Mus musculus Spata45, Spermatogenesis-associated protein 45

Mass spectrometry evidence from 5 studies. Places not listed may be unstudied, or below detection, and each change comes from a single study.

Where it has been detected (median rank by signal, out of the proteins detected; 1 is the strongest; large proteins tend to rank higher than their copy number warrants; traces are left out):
- sperm | rank 2600 of 4600 (2 studies, 2300 to 2900)

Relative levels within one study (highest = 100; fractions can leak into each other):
- dorsal spinal cord 100

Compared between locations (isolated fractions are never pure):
- Mus musculus membranes; lung vs liver: 3.7x higher (n=3)

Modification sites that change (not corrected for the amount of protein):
- T2 and/or S3 phosphorylation (Q9CVW4): quiescent primary lung fibroblasts from mice, grown to confluence in culture; 450 mOsm/l medium vs 350 mOsm/l control, both at 37 °C: 1.5x lower (n=2)